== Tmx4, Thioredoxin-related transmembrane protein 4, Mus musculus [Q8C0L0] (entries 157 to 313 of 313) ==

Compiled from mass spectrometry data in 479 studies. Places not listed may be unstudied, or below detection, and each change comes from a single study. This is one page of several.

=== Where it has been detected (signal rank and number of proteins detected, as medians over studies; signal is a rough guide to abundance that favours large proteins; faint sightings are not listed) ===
  lung tumor; rank 2700 of 5000 (2 studies, 1700 to 3600)
  preosteoclasts; rank 2800 of 5600 (1 study)
  cultured microglia; rank 3200 of 7000 (1 study)
  bone marrow monocytes; rank 2400 of 4100 (1 study)
  osteoclasts; rank 2300 of 3500 (1 study)
  NIH-3T3 cells; rank 2800 of 5300 (4 studies, 2600 to 3600)
  dentate gyrus; rank 2400 of 3800 (2 studies, 1700 to 3100)
  colon epithelium (Mus musculus with Citrobacter rodentium); rank 3200 of 6300 (1 study)
  pericytes; rank 2900 of 5000 (1 study)
  oocytes; rank 2800 of 4800 (2 studies, 2400 to 3300)
  spleen B cells; rank 3200 of 5900 (2 studies, 3000 to 3300)
  cortical GFP-negative cells; rank 2800 of 4700 (1 study)
  skin fibroblasts; rank 3000 of 5400 (1 study)
  primary hepatocytes; rank 2900 of 4900 (2 studies, 2500 to 3200)
  kidney; rank 3400 of 6700 (10 studies, middle half 2900 to 3500)
  lung fibroblasts; rank 3500 of 7100 (1 study)
  bone marrow inflammatory monocytes; rank 3400 of 6700 (1 study)
  MEF cells; rank 3000 of 5100 (1 study)
  Th2 cells; rank 3500 of 7200 (2 studies, 2400 to 4700)
  T cells; rank 3300 of 6100 (3 studies, 2700 to 3900)
  naive CD8+ T cells; rank 2900 of 4700 (2 studies, 2400 to 3400)
  fetal liver HSPCs; rank 2600 of 3800 (1 study)
  naive CD4+ T cells; rank 2700 of 4200 (2 studies, 2400 to 3000)
  intestinal epithelial cells; rank 3600 of 7300 (1 study)
  LLC cells; rank 3100 of 5500 (1 study)
  spermatogonia; rank 3300 of 5900 (2 studies, 2700 to 4000)
  cytotoxic T cells; rank 3600 of 6800 (3 studies, 3200 to 3600)
  liver; rank 3400 of 5900 (30 studies, middle half 2900 to 3700)
  subcutaneous white adipose tissue; rank 3400 of 6100 (3 studies, 3300 to 3500)
  small cell lung cancer cells; rank 3400 of 5700 (1 study)
  peritoneal exudate cells; rank 3100 of 4700 (1 study)
  Hepa 1-6 cells; rank 3900 of 7800 (1 study)
  colon epithelial cells; rank 3700 of 6800 (3 studies, 2500 to 3900)
  E0771 cells; rank 3500 of 6000 (1 study)
  B16 cells; rank 3400 of 5600 (1 study)
  LM3 cells; rank 3500 of 5800 (1 study)
  small intestine epithelium; rank 3200 of 4900 (1 study)
  spinal cord stem cell cultures; rank 4100 of 7700 (1 study)
  activated B cells; rank 4100 of 7800 (2 studies, 3700 to 4600)
  lung adenocarcinoma cells; rank 3500 of 5500 (1 study)
  embryonic stem cells; rank 3500 of 5500 (2 studies, 2700 to 4200)
  Ba/F3 cells; rank 3500 of 5300 (2 studies, 3300 to 3700)
  BV-2 cells; rank 4000 of 7100 (2 studies, 3900 to 4200)
  J774A.1 cells; rank 3700 of 5900 (1 study)
  pancreatic cancer organoids; rank 3500 of 5100 (1 study)
  neocortex; rank 3600 of 5100 (1 study)
  RAW264.7 cells; rank 3800 of 5700 (2 studies, 3400 to 4200)
  thymus; rank 4500 of 7900 (2 studies, 3600 to 5400)
  small intestine; rank 4000 of 6000 (2 studies, 3500 to 4500)
  cortical astrocytes; rank 4200 of 6500 (1 study)
  liver sinusoidal endothelial cells; rank 4400 of 6500 (1 study)
  anterior presomitic mesoderm; rank 4800 of 7500 (1 study)
  kidney tubules; rank 4600 of 6600 (1 study)
  somites; rank 5000 of 7500 (1 study)
  posterior presomitic mesoderm; rank 5000 of 7400 (1 study)
  pancreas; rank 5200 of 7900 (1 study)

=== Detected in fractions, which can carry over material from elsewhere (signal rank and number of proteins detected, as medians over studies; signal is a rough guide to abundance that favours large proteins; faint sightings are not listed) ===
  bone marrow, membranes; rank 590 of 8500 (1 study)
  small intestinal epithelial cells, membranes; rank 580 of 6400 (1 study)
  brain, extracellular vesicles; rank 320 of 1700 (4 studies, 170 to 380)
  C2C12 cells, nucleus; rank 840 of 5800 (1 study)
  brain, mitochondria; rank 480 of 1900 (1 study)
  cortical neurons, membranes; rank 550 of 1900 (1 study)
  mesothelial cells, membranes; rank 960 of 6000 (1 study)
  cerebral cortex, synaptosomes; rank 1100 of 6400 (2 studies, 1000 to 1200)
  cortical neuron soma, soma; rank 1100 of 5800 (1 study)
  brain microvessels, microvascular fragments; rank 1400 of 9100 (1 study)
  hippocampus, P2 membrane fraction; rank 810 of 2900 (1 study)
  hippocampus, synaptosomes; rank 1000 of 4800 (3 studies, 770 to 1200)
  striatum, synaptosomes; rank 1400 of 7800 (1 study)
  cerebral cortex, cytosol; rank 1600 of 8200 (1 study)
  cortical neuron neurites, neurites; rank 1200 of 4500 (1 study)
  hippocampus, cytosol; rank 1700 of 7800 (1 study)

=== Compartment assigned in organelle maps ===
  endoplasmic reticulum and golgi apparatus; E14TG2a cells
  endoplasmic reticulum; cortical neurons

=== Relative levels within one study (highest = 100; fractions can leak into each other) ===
  left atrium 100, right atrium 81, left ventricle 46, right ventricle 43
  podocytes 100, glomerular endothelial cells 82, mesangial cells 43
  brain 100, liver 29, kidney 26
  lung 100, spleen 9
  brain 100, kidney 33, liver 31
  brain 100, bone marrow 74, lung 55, heart 51, down to liver 15
  dorsal root ganglion 100, dorsal spinal cord 57, sciatic nerve 31, paw skin 31
  fractions of neural stem cells: nucleus 100, whole 66, cytosol 19
  fractions of 4T1 cells: motile vesicles 100, 2800 g pellet 45, blebbisomes 29, large extracellular vesicles 15, down to small extracellular vesicles 3

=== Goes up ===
  MYCi361 vs untreated, both activated, in primary B cells from mouse lymph nodes: 1.5x (n=3)
  Emc3 knockout vs floxed control, in brown adipose tissue of mice: 2.1x (n=3)
  120 h vs 0 h, in mouse embryonic stem cell-derived gastruloids: 1.8x (n=3)
  hypoxia (10% O2) 48 h vs normoxia, in mouse HL-1 cardiomyocyte cells: 3.2x (n=3)
  day 4 neutrophils vs day 0 progenitors, control cells, in neutrophils differentiated from mouse Hoxb8 cells for 4 days vs mouse Hoxb8 cell-derived progenitors, before differentiation: 4x (n=3)
  Slc6a6 (TauT) knockout vs wild type, in Lin-negative leukemia stem cells sorted from spleens of leukemic mice: 1.8x (n=5)
  hepatocyte Tsc1 knockout with RagA GTP vs wild type, in livers of adult female mice after 24 h fasting: 1.3x (n=4)
  hepatocyte-specific Atg7 knockout vs control, in cytoplasmic fraction of livers from 3-month-old C57BL/6 mice: 14x
  32 °C vs 37 °C, both in 350 mOsm/l medium, in quiescent primary lung fibroblasts from mice, grown to confluence in culture: 1.8x (n=2)
  ERK inhibitor (24 h) vs DMSO, in primary myoblasts isolated from mouse gastrocnemius muscle and expanded in culture: 2.2x (n=3)
  LPS vs untreated, in ROSA control knockout cells, in RAW264.7-Dox-Cas9 mouse macrophage cells with Cas9 induced by doxycycline: 1.7x (n=3)
  zygotene vs leptotene spermatocytes, in sorted male germ cells from mouse testis: 3.6x (n=3)

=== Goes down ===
  LPS + IL-4 stimulation vs naive, in primary B cells from mouse lymph nodes, activated in culture: 2.4x (n=3)
  activated vs naive, in primary B cells from mouse lymph nodes: 2.1x (n=3)
  LPS and IL-4 (24 h) vs naive, in CD19+ B cells sorted from lymph nodes of adult C57BL/6 mice: 1.7x (n=3)
  anti-CD40 + IL-4 (40 h) vs naive, in B cells purified from lymph nodes of adult C57BL/6 mice: 2.7x (n=3)
  anti-IgM (40 h) vs naive, in B cells purified from lymph nodes of adult C57BL/6 mice: 3.1x (n=3)
  anti-IgM + anti-CD40 (40 h) vs naive, in B cells purified from lymph nodes of adult C57BL/6 mice: 4.1x (n=3)
  anti-IgM + anti-CD40 + IL-4 (40 h) vs naive, in B cells purified from lymph nodes of adult C57BL/6 mice: 4.3x (n=3)
  anti-IgM + IL-4 (40 h) vs naive, in B cells purified from lymph nodes of adult C57BL/6 mice: 3.6x (n=3)
  GATA-2 -77 enhancer mutant vs wild type, in FACS-sorted blood progenitor cells from mice: 2.2x (n=3)
  CD3/CD28 stimulation for 48 h vs not stimulated, Foxk1 knockout, in CD8+ T cells from wild-type mice: 4x (n=4)
  wild-type C. rodentium-attached cells (6 dpi) vs uninfected, in EpCAM+ colonic epithelial cells sorted from distal colon of C57BL/6 mice: 1.7x (n=3)
  CRM12 C. rodentium-attached cells (6 dpi) vs uninfected, in EpCAM+ colonic epithelial cells sorted from distal colon of C57BL/6 mice: 1.5x (n=3)
  day 3 vs day 0 of reprogramming, CYLD-deficient, in mouse embryonic fibroblasts and early iPSC colonies during reprogramming with Yamanaka factors: 1.9x (n=3)
  serum/LIF steady state vs 2iL ground state, in mouse E14Tg2a embryonic stem cells: quantified only in 2iL ground state (n=3)
  epiblast-like stem cells (72 h) vs 2iL ground state, in mouse E14Tg2a embryonic stem cells: quantified only in 2iL ground state (n=3)
  2iL to serum/LIF for 1 day vs 2iL, in mouse E14Tg2a embryonic stem cells: quantified only in 2iL ground state (n=3)
  2iL to serum/LIF for 3 days vs 2iL, in mouse E14Tg2a embryonic stem cells: quantified only in 2iL ground state (n=3)
  2iL to serum/LIF for 7 days vs 2iL, in mouse E14Tg2a embryonic stem cells: quantified only in 2iL ground state (n=3)
  cardiac-specific Cox10 knockout vs wild type, in heart of young mice: 1.4x (n=5)
  wild-type Citrobacter rodentium infection vs uninfected, in intestinal epithelial cells isolated from the colon of mice: 1.4x (n=2)
  differentiated enterocyte-like state (Wnt inhibition with IWP-2) vs crypt-like state (Wnt stimulation with CHIR99021), in mini-gut organoids grown from mouse Lgr5+ intestinal stem cells in Matrigel: 2.7x (n=3)
  differentiated (Wnt inhibition, IWP-2) vs crypt-like (Wnt stimulation, CHIR99021), in mini-gut organoids grown in Matrigel from mouse Lgr5+ intestinal stem cells: 2.7x (n=3)
  4 weeks vs 1 week of age, in kidney of C57BL/6J mice: 1.7x (n=10)
  postnatal day 30 vs postnatal day 1, wild type, in whole lenses of postnatal day 30 C57BL/6J mice vs whole lenses of postnatal day 1 C57BL/6J mice: 1.5x (n=3)
  AML1-ETO-driven vs MLL-AF9-driven leukemia, in leukemia stem cell-enriched GFP+Kit+ bone marrow cells from mice transplanted with LSK cells transduced with an oncogene: 2.3x (n=4)
  Apc/Smad4 intestinal cancer cachexia vs wild-type littermates, females, in liver of C57BL/6N-background mice: 1.4x (n=2)
  4 weeks vs 1 week of age, in liver of C57BL/6J mice: 2.3x (n=10)
  Neisseria OMVs (50 µg/mL, 24 h) vs PBS, in mouse macrophages in culture: 1.7x (n=3)
  24 h activation with anti-CD3/CD28 vs resting, young mice, in naive CD4+ T cells purified from spleens of mice: 1.9x (n=3)
  cycloheximide vs control, in mouse NIH/3T3 fibroblasts: 1.6x (n=4)
  Psmb7 knockout vs ROSA control knockout, both stimulated with LPS, in RAW264.7-Dox-Cas9 mouse macrophage cells with Cas9 induced by doxycycline: 1.6x (n=3)
  4 weeks vs 1 week of age, in spleen of C57BL/6J mice: 1.6x (n=10)
  smooth muscle-specific LRP1 knockout vs wild type, in superior mesenteric artery of 14-week-old mice: 1.7x (n=4)
  human aromatase overexpression (AROM+) vs wild type, in testis of 11-month-old male mice: 1.7x (n=3)

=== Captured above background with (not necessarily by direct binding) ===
  FZD4-BioID pull-down vs GFP-BioID pull-down, in streptavidin pull-downs of V5-FZD4-BioID from mouse bEnd.3 brain endothelial cells vs streptavidin pull-downs of GFP-BioID from mouse bEnd.3 brain endothelial cells: 5.4x (n=2)
  GRIA2 BioID pull-down vs luciferase BioID control, in BioID streptavidin pull-downs from cultured mouse cortical neurons: 2.6x (n=3)
  10 µM sterculic acid vs vehicle, both after 100 ng/mL LPS for 24 h, in streptavidin pull-downs of biotin-tetrazine clicked proteins from mouse DC2.4 dendritic cells: 2.2x (n=3)
  Advillin-Cre TurboID vs Cre-negative control, both given biotin water, in streptavidin pull-downs from L3-L5 dorsal root ganglia of adult mice fed biotin water: quantified only in TurboID neurons (n=8)
  AP-2α pull-down vs control IgG, in anti-AP-2α pull-downs from embryonic mouse telencephalon (cortex) lysates vs anti-IgG pull-downs from embryonic mouse telencephalon (cortex) lysates: quantified only in AP-2α pull-down (n=5)
  hydroxylamine-treated vs no-hydroxylamine control, untreated cells, in acyl-biotin exchange pull-downs from immortalized mouse bone marrow-derived macrophages: quantified only in untreated HA+ (n=3)
  hydroxylamine-treated vs no-hydroxylamine control, LPS-stimulated cells, in acyl-biotin exchange pull-downs from immortalized mouse bone marrow-derived macrophages: quantified only in LPS HA+ (n=3)
  photocatalyst CAT-S labeling vs no-catalyst control, in streptavidin pull-downs of mitochondrial proximity-labeled proteins from dissociated kidney cells of healthy C57BL/6 mice: 2x (n=3)

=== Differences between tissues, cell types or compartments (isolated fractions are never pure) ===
  MoVes vs small EVs, in extracellular vesicles from mouse 4T1 breast cancer cells: 33x higher (n=3)
  MoVes vs large EVs, in extracellular vesicles from mouse 4T1 breast cancer cells: 6x higher (n=3)
  cerebellum vs frontal cortex, in Mus musculus: 1.5x lower (n=8)
  dorsal spinal cord vs dorsal root ganglia, in Mus musculus: 1.7x lower (n=6)
  kidney vs brain, in Mus musculus: 3.8x lower (n=2)
  kidney vs brain, in Mus musculus: 3.1x lower (n=2)
  kidney vs liver, ZT10, in Mus musculus nuclear extract: 2x higher (n=3)
  left atrium vs left ventricle, in heart tissue of mice: 2.2x higher (n=3)
  liver vs brain, in Mus musculus: 3.4x lower (n=2)
  liver vs brain, in Mus musculus: 3.3x lower (n=2)
  lung vs kidney, in Mus musculus: quantified only in lung (n=3)
  lung vs liver, ZT10, in Mus musculus nuclear extract: 2.7x higher (n=3)
  mesangial cells vs endothelial cells, in Mus musculus: 1.8x lower (n=5)
  nucleus vs cytosol, in mouse neural stem cells: 5.3x higher (n=4)
  right atrium vs right ventricle, in heart tissue of mice: 1.9x higher (n=3)

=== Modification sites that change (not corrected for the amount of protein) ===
  S247 phosphorylation (Q8C0L0): quizartinib (24 h) vs untreated, in mouse Ba/F3 cells expressing FLT3-ITD with the insertion in the juxtamembrane domain: 2.5x higher (n=4)
  S255 phosphorylation (Q8C0L0): ruxolitinib and EPO vs EPO alone, wild-type JAK2, in mouse Ba/F3 pro-B cells expressing JAK2: 1.6x higher (n=4)
  S302 phosphorylation (Q8C0L0): high KCl (56 mM, 5 min) vs low KCl (5.6 mM, 5 min), in cultured hippocampal neurons from mouse embryos (DIV21): 1.9x higher (n=4)
  S304 phosphorylation (Q8C0L0): pilocarpine-induced status epilepticus vs mock treatment, both 4 h after, diazepam given to both, in hippocampus of adult male C57BL/6N mice: 2.1x higher (n=4)
  S304 phosphorylation (Q8C0L0): 32 °C vs 37 °C, both in 350 mOsm/l medium, in quiescent primary lung fibroblasts from mice, grown to confluence in culture: 1.7x higher (n=2)